## PE O-16:1_24:6

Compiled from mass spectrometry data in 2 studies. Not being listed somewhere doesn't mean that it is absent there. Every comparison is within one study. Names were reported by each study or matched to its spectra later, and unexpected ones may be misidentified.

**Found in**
  HEK293 cells (Homo sapiens)  1 study
  PANC-1 cells (Homo sapiens)  1 study

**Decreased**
  gemcitabine-resistant vs control — human Panc1 pancreatic ductal adenocarcinoma cells — 2.1x (n=3)